Supernatant proteome of human THP-1 cells 24 h after TNF plus cycloheximide versus untreated [1-436 of 873]

THP-1 human monocytic cells were treated with tumour necrosis factor (TNF) together with cycloheximide, which blocks protein synthesis. Blocking synthesis prevents TNF from inducing protective genes and so drives the cells into death, mainly by apoptosis. Proteins released into the culture medium 24 h after treatment were compared with those in the medium before treatment. Levels in a supernatant reflect release, shedding and breakdown, not expression inside the cells.

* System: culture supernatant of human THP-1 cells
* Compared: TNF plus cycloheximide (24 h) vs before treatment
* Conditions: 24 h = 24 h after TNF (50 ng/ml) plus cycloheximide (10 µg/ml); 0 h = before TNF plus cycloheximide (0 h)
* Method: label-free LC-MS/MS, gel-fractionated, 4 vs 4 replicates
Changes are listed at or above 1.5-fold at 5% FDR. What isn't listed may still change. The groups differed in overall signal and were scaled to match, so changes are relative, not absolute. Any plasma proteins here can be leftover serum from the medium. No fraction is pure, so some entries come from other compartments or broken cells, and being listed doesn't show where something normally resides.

Of 1932 proteins compared, 444 were higher and 429 lower in “24 h” than in “0 h”.

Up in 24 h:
* SRP68  21x
* ITGA5  18x
* FAF1  18x
* ATP2B1  16x
* SYMPK  16x
* PECAM1  13x
* ROCK2  12x
* PTPRC  12x
* ANPEP  11x
* PTK7  10x
* NOLC1  10x
* PAK2  9.8x
* WTAP  9.7x
* BSG  8.6x
* AP1G1  8.3x
* LNPEP  8.2x
* PRPF19  7.9x
* YKT6  7.6x
* PTPRF  6.9x
* SPTBN1  6.8x
* OXSR1  6.8x
* UBR4  6.1x
* RPN2  6x
* MRC2  5.9x
* WDHD1  5.8x
* PUF60  5.7x
* ACADS  5.7x
* SEPTIN9  5.7x
* CPD  5.6x
* CNOT1  5.4x
* CAB39  5.3x
* MACF1  5.3x
* RAB6A  5.2x
* NAE1  5.1x
* DDX42  5x
* TMOD3  5x
* NCSTN  4.9x
* SUPT6H  4.9x
* AP2A2  4.9x
* RTRAF  4.9x
* API5  4.8x
* CSTF3  4.8x
* HINT1  4.7x
* STAG2  4.7x
* EIF3L  4.6x
* SLC16A3  4.6x
* ASPSCR1  4.5x
* DDX46  4.4x
* GNB1  4.4x
* RBM25  4.4x
* SERPINB10  4.3x
* POLR2A  4.3x
* LTA4H  4.3x
* CLASP2  4.2x
* SF3A3  4.1x
* STXBP2  3.9x
* TWF1  3.9x
* MAD2L1  3.9x
* RARS1  3.9x
* ATP5PB  3.7x
* UBE2V2  3.6x
* USP39  3.6x
* PRPF8  3.6x
* NUMA1  3.6x
* QARS1  3.6x
* ARHGEF1  3.6x
* INSR  3.6x
* RANBP2  3.5x
* SLC3A2  3.5x
* PDCD10  3.5x
* FABP5  3.5x
* PSPC1  3.5x
* ITGB1  3.5x
* SMU1  3.5x
* ABCE1  3.5x
* TFRC  3.4x
* PHB1  3.4x
* RCOR1  3.4x
* EEA1  3.4x
* AIFM1  3.4x
* MYADM  3.4x
* ITGA4  3.3x
* FUBP1  3.3x
* SPTAN1  3.3x
* CELF2  3.3x
* RPE  3.2x
* SMC1A  3.2x
* TOP2B  3.2x
* RAB11B  3.2x
* ADGRL2  3.2x
* RAB10  3.2x
* NARS1  3.1x
* GNAI3  3.1x
* H4C1  3.1x
* ZMPSTE24  3.1x
* SLC7A5  3.1x
* SMAP1  3x
* FKBP1A  3x
* VDAC2  3x
* PTBP1  3x
* NUP50  3x
* DDX1  3x
* ZNF207  3x
* KARS1  3x
* RAB21  2.9x
* F11R  2.9x
* EIF3C/EIF3CL  2.9x
* RAB8B  2.9x
* MIEN1  2.9x
* PLEC  2.9x
* AP2B1  2.9x
* SF1  2.9x
* LARP1  2.8x
* CBX5  2.8x
* LILRB4  2.8x
* GIGYF2  2.8x
* CLASP1  2.8x
* RAB8A  2.8x
* LMNB2  2.8x
* ATP1B3  2.8x
* DEK  2.8x
* RPRD1B  2.8x
* CUL1  2.8x
* MYO18A  2.8x
* RANBP3  2.7x
* UBQLN1  2.7x
* LUC7L3  2.7x
* CARS1  2.7x
* GTF2F1  2.7x
* ATG7  2.7x
* RAB13  2.7x
* EIF5  2.7x
* S100A6  2.7x
* RIF1  2.7x
* THOC2  2.7x
* STIP1  2.6x
* CYB5R2  2.6x
* SNRNP70  2.6x
* ARCN1  2.6x
* EIF4G1  2.6x
* HDGFL2  2.6x
* UGP2  2.6x
* VDAC1  2.6x
* ZYX  2.6x
* H3C15  2.5x
* CNP  2.5x
* SMARCC2  2.5x
* RAD21  2.5x
* NEO1  2.5x
* RPA1  2.5x
* SEC22B  2.5x
* PAPOLA/PAPOLB  2.5x
* SMAP2  2.5x
* VLDLR  2.5x
* PTPN6  2.5x
* RAB4A  2.5x
* GPS1  2.5x
* PRKCD  2.4x
* PNN  2.4x
* TPR  2.4x
* DAD1  2.4x
* DIAPH1  2.4x
* CSTB  2.4x
* HDHD2  2.4x
* NOMO2/NOMO3/NOMO1  2.4x
* DDX18  2.4x
* MSN  2.4x
* RAB14  2.4x
* SNRPA  2.4x
* ESYT1  2.4x
* SNRNP200  2.4x
* SF3B3  2.4x
* PITPNB  2.4x
* ATP6V1B2  2.4x
* RAB1A  2.4x
* GLYR1  2.3x
* SF3B6  2.3x
* DNAJC17  2.3x
* EVL  2.3x
* VIRMA  2.3x
* CCAR2  2.3x
* CAPN1  2.3x

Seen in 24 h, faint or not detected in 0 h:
* AGO2  4/4 replicates
* VTI1A  4/4 replicates
* GLS  4/4 replicates
* ARID1A  4/4 replicates
* HACD3  4/4 replicates
* CBR3  4/4 replicates
* LAIR1  4/4 replicates
* HLA-C  4/4 replicates
* FAM199X  4/4 replicates
* RBM26  4/4 replicates
* FLOT2  4/4 replicates
* STX12  4/4 replicates
* RPTOR  4/4 replicates
* VAMP8  4/4 replicates
* LAMTOR2  4/4 replicates
* GCHFR  4/4 replicates
* NECAP2  4/4 replicates
* FCHO2  4/4 replicates
* NFYB  4/4 replicates
* GTF2F2  4/4 replicates
* ARF5  4/4 replicates
* OGT  4/4 replicates
* SCAMP2  4/4 replicates
* STAM2  4/4 replicates
* UBXN7  4/4 replicates
* FKBP3  4/4 replicates
* CYB5R3  4/4 replicates
* RAB5A  4/4 replicates
* PUDP  4/4 replicates
* HGS  4/4 replicates
* PLSCR1  4/4 replicates
* ATP5PO  4/4 replicates
* GNB4  4/4 replicates
* FARSB  4/4 replicates
* CYP20A1  4/4 replicates
* SEC61A1  4/4 replicates
* VPS28  4/4 replicates
* CFL2  4/4 replicates
* GTF2B  4/4 replicates
* STX4  4/4 replicates
* U2SURP  4/4 replicates
* TUBGCP6  4/4 replicates
* RAP1A  4/4 replicates
* RPL38  4/4 replicates
* SLC4A1AP  4/4 replicates
* PPIL4  4/4 replicates
* RGS19  4/4 replicates
* GOLGA7  4/4 replicates
* TATDN1  4/4 replicates
* SIRPA/SIRPB1  4/4 replicates
* RAD23B  4/4 replicates
* CWC27  4/4 replicates
* ATP2B4  4/4 replicates
* PSMF1  4/4 replicates
* TCOF1  4/4 replicates
* TSG101  4/4 replicates
* RTF1  4/4 replicates

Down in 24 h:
* CLSTN1  27x
* MPO  19x
* CTSG  15x
* METAP1  14x
* SERPINF1  12x
* ACO1  10x
* GLB1  9.5x
* LGALS3BP  9.4x
* GALK1  9.2x
* IDH2  8.8x
* TUFM  8.8x
* CLEC11A  8.6x
* QSOX1  7.9x
* PTMA  7.5x
* RRM1  7.4x
* MCM4  6.9x
* GSTM1/GSTM4  6.9x
* OGDH  6.9x
* MCM5  6.7x
* SDF4  6.7x
* IGFBP2  6.5x
* ACO2  6.3x
* PDHA1/PDHA2  6.3x
* GATM  6.3x
* MCM7  6x
* SPARC  6x
* MARS1  5.9x
* IGFBP7  5.8x
* COMP  5.8x
* UFC1  5.7x
* B2M  5.5x
* LRG1  5.5x
* CASP3  5.4x
* ACADM  5.3x
* APOE  5.3x
* CS  5.3x
* UNC45A  5.2x
* SRGN  5.2x
* CFD  5.1x
* RCN3  5.1x
* PSMC2  5x
* AZU1  4.9x
* MFAP4  4.9x
* ELANE  4.9x
* HMGB2  4.8x
* EMILIN2  4.8x
* PMPCB  4.8x
* OGFR  4.8x
* SERPINH1  4.5x
* BTF3L4  4.5x
* ERAP1  4.5x
* NUCB2  4.4x
* HNRNPA0  4.4x
* APLP2  4.3x
* CTSB  4.3x
* PPT1  4.3x
* NQO1  4.2x
* UCK2  4.2x
* DSP  4.1x
* GCDH  4.1x
* CALU  4.1x
* TIMP2  4.1x
* PDHB  4.1x
* PSMC3  4.1x
* CDK1  4.1x
* PSMC5  4x
* SAMHD1  4x
* TK1  3.9x
* NID1  3.9x
* DNAJB11  3.9x
* MAP2K1  3.9x
* SUMF2  3.9x
* CLEC3B  3.8x
* PKP1  3.8x
* COL1A2  3.8x
* LARS2  3.8x
* POSTN  3.8x
* PSMC4  3.8x
* PSMD2  3.8x
* IL1RN  3.7x
* ECM1  3.7x
* COL1A1  3.7x
* CTSZ  3.7x
* IDH3A  3.7x
* NRP2  3.6x
* CTSD  3.6x
* DDX39A  3.6x
* TMSB4X  3.5x
* FH  3.5x
* HSD17B10  3.5x
* ERP44  3.5x
* CEBPG  3.5x
* SCP2  3.4x
* DENND2A  3.4x
* CHI3L1  3.4x
* CST3  3.4x
* P3H1  3.4x
* GNS  3.4x
* PDAP1  3.4x
* EIF1AX/EIF1AY  3.4x
* CLPP  3.3x
* XPOT  3.3x
* OAT  3.3x
* HNRNPUL1  3.3x
* GTSF1  3.3x
* AZGP1  3.3x
* PSMD11  3.3x
* LYZ  3.2x
* ENSA  3.2x
* PHGDH  3.2x
* CDK5  3.2x
* NCCRP1  3.2x
* PRRC2C  3.2x
* COL3A1  3.2x
* APP  3.2x
* C1QTNF3  3.2x
* THBS4  3.2x
* RPL4  3.1x
* EEF1A1/EEF1A1P5  3.1x
* HDDC2  3.1x
* SERPINB8  3.1x
* STAT3  3.1x
* RANBP6  3.1x
* NUDT4/NUDT4B  3.1x
* KYNU  3.1x
* PA2G4  3.1x
* ACTC1/ACTA2/ACTG2  3.1x
* EIF4A3  3.1x
* THBS1  3.1x
* CPVL  3.1x
* COL5A1  3.1x
* GSDMA  3x
* JUP  3x
* MTHFD1  3x
* SSH2  3x
* RCC1  3x
* SYCP1  3x
* SND1  3x
* SPATA31F1  3x
* SKIC8  3x
* LSM3  2.9x
* PRKCSH  2.9x
* DSG2  2.9x
* GSK3B  2.9x
* GANAB  2.9x
* UBXN1  2.9x
* GSTM3  2.9x
* ACAA1  2.9x
* EIF4A1  2.9x
* MAT2A  2.9x
* ARAP2  2.9x
* DSC2  2.9x
* ADRM1  2.9x
* FN1  2.8x
* USP5  2.8x
* PYGB  2.8x
* HSP90B1  2.8x
* OVCA2  2.8x
* H1-10  2.8x
* CTSL  2.8x
* PSMD12  2.8x
* PPIC  2.8x
* BLVRB  2.7x
* HNRNPUL2  2.7x
* NCAPD2  2.7x
* CIAO2B  2.7x
* RNH1  2.7x
* UBE3A  2.7x
* RPL6  2.7x
* PSMD6  2.7x
* TUBA1A  2.7x
* DNAJA1  2.7x
* HSPH1  2.7x
* HSPG2  2.7x
* RAB44  2.7x
* HMGB3  2.7x
* GRHPR  2.7x
* TNPO3  2.7x
* RAB27A  2.7x
* DIS3  2.6x
* HAT1  2.6x
* DPP9  2.6x
* RPL7A  2.6x

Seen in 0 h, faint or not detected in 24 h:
* NAGLU  4/4 replicates
* ETFB  4/4 replicates
* IDH3G  4/4 replicates
* HADHB  4/4 replicates
* NSUN2  4/4 replicates
* FAP  4/4 replicates
* TXNL4A  4/4 replicates
* TUBB2A/TUBB2B  4/4 replicates
* PEX19  4/4 replicates
* MMS19  4/4 replicates
* H6PD  4/4 replicates
* USP48  4/4 replicates
* MRGBP  4/4 replicates
* LRP1  4/4 replicates

Proteins that rose include many plasma membrane proteins, such as integrin alpha-5, the calcium pump ATP2B1, PECAM1, PTPRC (CD45), aminopeptidase N, PTK7 and basigin. Both classically secreted and granule proteins fell, among them myeloperoxidase, cathepsin G, pigment epithelium-derived factor, SPARC, QSOX1 and IGFBP2, as would be expected when cycloheximide blocks new synthesis. Mitochondrial matrix enzymes were also lower, including aconitase 2, IDH2, OGDH, the pyruvate dehydrogenase E1 alpha subunit and EF-Tu.